== UBC7, Ubiquitin-conjugating enzyme E2 7 in Saccharomyces cerevisiae ==

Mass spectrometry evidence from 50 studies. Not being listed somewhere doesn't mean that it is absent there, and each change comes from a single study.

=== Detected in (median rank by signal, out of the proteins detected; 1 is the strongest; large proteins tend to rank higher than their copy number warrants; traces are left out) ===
- cultured cells; rank 1800 of 3700 (44 studies, middle half 1200 to 2100)
- colonies; rank 1700 of 2500 (1 study)

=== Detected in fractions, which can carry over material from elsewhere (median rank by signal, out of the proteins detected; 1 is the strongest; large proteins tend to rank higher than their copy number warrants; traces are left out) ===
- cultured cells, ER membranes, Rtn1 immunoisolation; rank 210 of 1600 (1 study)
- cultured cells, nucleus; rank 420 of 3300 (1 study)
- cultured cells, mitochondria; rank 730 of 4100 (1 study)
- cultured cells, 6,000 g pellet; rank 870 of 4000 (1 study)
- cultured cells, carbonate-washed membranes; rank 770 of 2900 (1 study)
- cultured cells, 3,000 g pellet; rank 1100 of 3900 (1 study)
- cultured cells, 1,000 g pellet; rank 1100 of 3900 (1 study)

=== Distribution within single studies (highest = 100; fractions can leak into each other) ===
- fractions of cultured cells: ER membranes, Rtn1 immunoisolation 100, carbonate-washed membranes 19, crude membranes 10, whole 5
- fractions of cultured cells: 6,000 g pellet 100, 3,000 g pellet 96, 1,000 g pellet 81, 12,000 g pellet 32, down to 24,000 g pellet 9

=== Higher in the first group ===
- Saccharomyces cerevisiae chemostat cultures at dilution rate 0.2 per hour; nitrogen limitation (C/N 30) vs carbon limitation: 2.2-fold (n=2)
- Saccharomyces cerevisiae chemostat cultures at dilution rate 0.2 per hour; nitrogen limitation (C/N 50) vs carbon limitation: 2.9-fold (n=2)
- Saccharomyces cerevisiae chemostat cultures at dilution rate 0.2 per hour; nitrogen limitation (C/N 115) vs carbon limitation: 2.8-fold (n=2)
- glucose-limited chemostat cultures of Saccharomyces cerevisiae CEN.PK113-7D; two-compartment scale-down system with glucose gradients vs single well-mixed chemostat: 1.6-fold (n=18)
- Saccharomyces cerevisiae cells; 37 °C for 60 min vs 25 °C, Hsf1-depleted Msn2/4-deleted cells: 2.1-fold (n=3)
- Saccharomyces cerevisiae cells; Hsf1 depletion with Msn2/Msn4 deletion vs wild type, at 37 °C for 60 min: 2-fold (n=3)
- mitochondria isolated from Saccharomyces cerevisiae YPH499 cells; 37 °C vs 23 °C in wild type: 1.5-fold (n=4)

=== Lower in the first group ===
- Saccharomyces cerevisiae cells; 42 °C for 60 min vs 25 °C, wild type: quantified only in WT soluble 25C (n=3)
- clarified lysate of Saccharomyces cerevisiae BY4742 cells from log-phase culture; desiccated and rehydrated soluble fraction vs total lysate: 1.9-fold (n=3)

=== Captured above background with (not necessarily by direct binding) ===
- anti-GFP pull-downs from Saccharomyces cerevisiae rho0 cells lacking mitochondrial DNA grown in galactose medium; Hsp78-GFP pull-down vs control pull-down, both in rho0 cells: quantified only in rho0 Hsp78-GFP (n=4)

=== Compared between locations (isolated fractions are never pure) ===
- Saccharomyces cerevisiae cells expressing Elo3 bait grown in SCD complete medium; Elo3-isolated ER membranes vs whole cell lysate: 4.4-fold higher (n=3)
- Saccharomyces cerevisiae cells expressing Rtn1 bait grown in SCD complete medium; Rtn1-isolated ER membranes vs whole cell lysate: 3.3-fold higher (n=3)